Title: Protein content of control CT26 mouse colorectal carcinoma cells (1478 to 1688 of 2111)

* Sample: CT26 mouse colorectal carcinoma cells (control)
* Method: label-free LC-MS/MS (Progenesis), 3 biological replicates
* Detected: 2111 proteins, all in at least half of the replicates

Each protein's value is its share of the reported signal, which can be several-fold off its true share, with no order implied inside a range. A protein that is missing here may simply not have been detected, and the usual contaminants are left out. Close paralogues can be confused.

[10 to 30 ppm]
Gene,Protein name
Aaas,Aladin
Abracl,Costars family protein ABRACL
Acad9,"Complex I assembly factor ACAD9, mitochondrial"
Acadvl,"Very long-chain specific acyl-CoA dehydrogenase, mitochondrial"
Acot2/Acot1,"Acyl-coenzyme A thioesterase 2, mitochondrial"
Ankrd17,Ankyrin repeat domain-containing protein 17
Arf6,ADP-ribosylation factor 6
Arfgap2,ADP-ribosylation factor GTPase-activating protein 2
Arih1,E3 ubiquitin-protein ligase ARIH1
Atp13a1,Endoplasmic reticulum transmembrane helix translocase
Bcas2,Pre-mRNA-splicing factor SPF27
Bccip,BRCA2 and CDKN1A-interacting protein
Bysl,Bystin
Cab39/Cab39l,Calcium-binding protein 39
Cand2,Cullin-associated NEDD8-dissociated protein 2
Carm1,Histone-arginine methyltransferase CARM1
Cbx1,Chromobox protein homolog 1
Ccn1,CCN family member 1
Cdipt,CDP-diacylglycerol--inositol 3-phosphatidyltransferase
Cebpz,CCAAT/enhancer-binding protein zeta
Cers5,Ceramide synthase 5
Cfl2,Cofilin-2
Cherp,Calcium homeostasis endoplasmic reticulum protein
Chtop,Chromatin target of PRMT1 protein
Cisd1,CDGSH iron-sulfur domain-containing protein 1
Clca3a1,Calcium-activated chloride channel regulator 3A-1
Clns1a,Methylosome subunit pICln
Cluh,Clustered mitochondria protein homolog
Cobll1,Cordon-bleu protein-like 1
Colgalt1,Procollagen galactosyltransferase 1
Cops2,COP9 signalosome complex subunit 2
Cox6b1,Cytochrome c oxidase subunit 6B1
Cpsf6,Cleavage and polyadenylation specificity factor subunit 6
Crk,Adapter molecule crk
Crkl,Crk-like protein
Csk,Tyrosine-protein kinase CSK
Ctnnb1,Catenin beta-1
Cttnbp2nl,CTTNBP2 N-terminal-like protein
Cyp51a1,Lanosterol 14-alpha demethylase
Dcaf13,DDB1- and CUL4-associated factor 13
Dctn3,Dynactin subunit 3
Ddx24,ATP-dependent RNA helicase DDX24
Ddx42,ATP-dependent RNA helicase DDX42
Decr1,"2,4-dienoyl-CoA reductase [(3E)-enoyl-CoA-producing], mitochondrial"
Dhrs4,Dehydrogenase/reductase SDR family member 4
Dhx36,ATP-dependent DNA/RNA helicase DHX36
Dnajb1,DnaJ homolog subfamily B member 1
Dnajb11,DnaJ homolog subfamily B member 11
Dync1li2,Cytoplasmic dynein 1 light intermediate chain 2
Dynlt1,Dynein light chain Tctex-type 1
Ech1,"Delta(3,5)-Delta(2,4)-dienoyl-CoA isomerase, mitochondrial"
Edf1,Endothelial differentiation-related factor 1
Eif2b5,Translation initiation factor eIF2B subunit epsilon
Eif3j1/Eif3j2,Eukaryotic translation initiation factor 3 subunit J-A
Eif4b,Eukaryotic translation initiation factor 4B
Elac2,Zinc phosphodiesterase ELAC protein 2
Elp3,Elongator complex protein 3
Eps15,Epidermal growth factor receptor substrate 15
Exosc6,Exosome complex component MTR3
Fads1,Acyl-CoA (8-3)-desaturase
Faf1,FAS-associated factor 1
Fhl3,Four and a half LIM domains protein 3
Fip1l1,Pre-mRNA 3'-end-processing factor FIP1
Frg1,Protein FRG1
Fundc2,FUN14 domain-containing protein 2
Galk1,Galactokinase
Get4,Golgi to ER traffic protein 4 homolog
Glrx5,"Glutaredoxin-related protein 5, mitochondrial"
Grb2,Growth factor receptor-bound protein 2
Grsf1,G-rich sequence factor 1
Gss,Glutathione synthetase
Gstm2,Glutathione S-transferase Mu 2
Gtf2f1,General transcription factor IIF subunit 1
Gyg1,Glycogenin-1
H2-K1,"H-2 class I histocompatibility antigen, K-D alpha chain"
Hdhd2,Haloacid dehalogenase-like hydrolase domain-containing protein 2
Hgh1,Protein HGH1 homolog
Hspbp1,Hsp70-binding protein 1
Igf2bp1,Insulin-like growth factor 2 mRNA-binding protein 1
Igf2bp2/Igf2bp3,Insulin-like growth factor 2 mRNA-binding protein 2
Imp3,U3 small nucleolar ribonucleoprotein protein IMP3
Imp4,U3 small nucleolar ribonucleoprotein protein IMP4
Ipo9,Importin-9
Irf2bp2,Interferon regulatory factor 2-binding protein 2
Itga3,Integrin alpha-3
Kank2,KN motif and ankyrin repeat domain-containing protein 2
Kif11,Kinesin-like protein KIF11
Kif2c,Kinesin-like protein KIF2C
Krt18/Krt15/Krt20,"Keratin, type I cytoskeletal 18"
Lamtor1,Ragulator complex protein LAMTOR1
Las1l,Ribosomal biogenesis protein LAS1L
Letm1,Mitochondrial proton/calcium exchanger protein
Lima1,LIM domain and actin-binding protein 1
Lmnb2,Lamin-B2
Loxl2,Lysyl oxidase homolog 2
Lrrc58,Leucine-rich repeat-containing protein 58
Maoa,Amine oxidase [flavin-containing] A
Map1s,Microtubule-associated protein 1S
Map2k3,Dual specificity mitogen-activated protein kinase kinase 3
Mavs,Mitochondrial antiviral-signaling protein
Mcmbp,Mini-chromosome maintenance complex-binding protein
Mmgt1,ER membrane protein complex subunit 5
Mndal,Myeloid cell nuclear differentiation antigen-like protein
Mpp1,55 kDa erythrocyte membrane protein
Mrps2,Small ribosomal subunit protein uS2m
Ncln,BOS complex subunit NCLN
Ndufa9,"NADH dehydrogenase [ubiquinone] 1 alpha subcomplex subunit 9, mitochondrial"
Nle1,Notchless protein homolog 1
Nmd3,60S ribosomal export protein NMD3
Nnt,"NAD(P) transhydrogenase, mitochondrial"
Nob1,RNA-binding protein NOB1
Nol6,Nucleolar protein 6
Nrdc,Nardilysin
Nsd2,Histone-lysine N-methyltransferase NSD2
Nucb1,Nucleobindin-1
Nup43,Nucleoporin Nup43
Oas1a,2'-5'-oligoadenylate synthase 1A
Oasl1,2'-5'-oligoadenylate synthase-like protein 1
P4ha2,Prolyl 4-hydroxylase subunit alpha-2
Pak1ip1,p21-activated protein kinase-interacting protein 1
Pcolce,Procollagen C-endopeptidase enhancer 1
Pdk3,"[Pyruvate dehydrogenase (acetyl-transferring)] kinase isozyme 3, mitochondrial"
Pex14,Peroxisomal membrane protein PEX14
Plod2,"Procollagen-lysine,2-oxoglutarate 5-dioxygenase 2"
Pml,Protein PML
Pnn,Pinin
Pno1,RNA-binding protein PNO1
Pold1,DNA polymerase delta catalytic subunit
Poldip2,Polymerase delta-interacting protein 2
Polr2e,"DNA-directed RNA polymerases I, II, and III subunit RPABC1"
Ppih,Peptidyl-prolyl cis-trans isomerase H
Ppil1,Peptidyl-prolyl cis-trans isomerase-like 1
Prkacb,cAMP-dependent protein kinase catalytic subunit beta
Prpf3,U4/U6 small nuclear ribonucleoprotein Prp3
Prrc2a,Protein PRRC2A
Psmf1,Proteasome inhibitor PI31 subunit
Ptges2,Prostaglandin E synthase 2
Ptgs2,Prostaglandin G/H synthase 2
Ptk2/Akr1c6,Focal adhesion kinase 1
Rab31,Ras-related protein Rab-31
Rabgap1,Rab GTPase-activating protein 1
Rala,Ras-related protein Ral-A
Rbl1,Retinoblastoma-like protein 1
Rbx1,E3 ubiquitin-protein ligase RBX1
Rcl1,RNA 3'-terminal phosphate cyclase-like protein
Rcn2,Reticulocalbin-2
Rcor1,REST corepressor 1
Rexo4,RNA exonuclease 4
Rfc5,Replication factor C subunit 5
Rheb,GTP-binding protein Rheb
Rnf213,E3 ubiquitin-protein ligase RNF213
Rnmt,mRNA cap guanine-N(7) methyltransferase
Rock2,Rho-associated protein kinase 2
Rras2,Ras-related protein R-Ras2
Rrp7a,Ribosomal RNA-processing protein 7 homolog A
Sacm1l,Phosphatidylinositol-3-phosphatase SAC1
Scfd1,Sec1 family domain-containing protein 1
Scpep1,Retinoid-inducible serine carboxypeptidase
Sephs1,"Selenide, water dikinase 1"
Slc29a1,Equilibrative nucleoside transporter 1
Slc39a7,Zinc transporter SLC39A7
Slirp,"SRA stem-loop-interacting RNA-binding protein, mitochondrial"
Smarcb1,SWI/SNF-related matrix-associated actin-dependent regulator of chromatin subfamily B member 1
Snrnp40,U5 small nuclear ribonucleoprotein 40 kDa protein
Snx3,Sorting nexin-3
Snx6,Sorting nexin-6
Srp19,Signal recognition particle 19 kDa protein
Srpra,Signal recognition particle receptor subunit alpha
Stau1,Double-stranded RNA-binding protein Staufen homolog 1
Stx12,Syntaxin-12
Supt6h,Transcription elongation factor SPT6
Tarbp1,tRNA (guanosine(18)-2'-O)-methyltransferase TARBP1
Tbc1d8b/Clta,TBC1 domain family member 8B
Tbcb,Tubulin-folding cofactor B
Tbl3,Transducin beta-like protein 3
Tigar,"Fructose-2,6-bisphosphatase TIGAR"
Timm17a,Mitochondrial import inner membrane translocase subunit Tim17-A
Tm9sf4,Transmembrane 9 superfamily member 4
Tmco1,Calcium load-activated calcium channel
Tmed2,Transmembrane emp24 domain-containing protein 2
Tmem120a,Transmembrane protein 120A
Top2b,DNA topoisomerase 2-beta
Trappc3,Trafficking protein particle complex subunit 3
Trmt6,tRNA (adenine(58)-N(1))-methyltransferase non-catalytic subunit TRM6
Tuba4a,Tubulin alpha-4A chain
Txndc12,Thioredoxin domain-containing protein 12
U2surp,U2 snRNP-associated SURP motif-containing protein
Ufd1,Ubiquitin recognition factor in ER-associated degradation protein 1
Ufsp2,Ufm1-specific protease 2
Uqcrb,Cytochrome b-c1 complex subunit 7
Usp10,Ubiquitin carboxyl-terminal hydrolase 10
Usp47,Ubiquitin carboxyl-terminal hydrolase 47
Usp7,Ubiquitin carboxyl-terminal hydrolase 7
Usp9x,Ubiquitin carboxyl-terminal hydrolase 9X
Utp20,Small subunit processome component 20 homolog
Vps25,Vacuolar protein-sorting-associated protein 25
Vps26a/Vps26b,Vacuolar protein sorting-associated protein 26A
Wasf2/Wasf1,Actin-binding protein WASF2
Wdr46,WD repeat-containing protein 46
Wdr75,WD repeat-containing protein 75
Xdh,Xanthine dehydrogenase/oxidase
Xpo7,Exportin-7
Xrcc6,X-ray repair cross-complementing protein 6
Yme1l1,ATP-dependent zinc metalloprotease YME1L1
Yrdc,Threonylcarbamoyl-AMP synthase
Zc3h18,Zinc finger CCCH domain-containing protein 18
Zfr,Zinc finger RNA-binding protein
Zfyve19,Abscission/NoCut checkpoint regulator
Zmpste24,CAAX prenyl protease 1 homolog
Znf622,Cytoplasmic 60S subunit biogenesis factor ZNF622
Zpr1,Zinc finger protein ZPR1